**Gallus gallus TACC3 TACC_C domain-containing protein**

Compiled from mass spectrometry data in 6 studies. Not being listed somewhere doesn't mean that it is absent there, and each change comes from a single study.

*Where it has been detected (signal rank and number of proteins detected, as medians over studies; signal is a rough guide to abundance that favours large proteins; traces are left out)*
* midbrain | #820 of 5800 (1 study)
* DT40 cells | #1000 of 5100 (2 studies, 790 to 1200)
* bursa of Fabricius (Gallus gallus with Reticuloendotheliosis virus) | #1200 of 5600 (1 study)
* chondrogenic micromass culture | #2500 of 5900 (1 study)
* liver | #2500 of 5300 (1 study)

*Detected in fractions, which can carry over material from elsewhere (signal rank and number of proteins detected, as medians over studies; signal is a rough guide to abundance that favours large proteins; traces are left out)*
* DT40 cells, chromatin | #750 of 5700 (1 study)

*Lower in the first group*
* chondrogenic micromass cultures from chicken embryonic limb bud chondroprogenitor cells; day 6 vs day 1 of chondrogenic culture: 2.5x (n=3)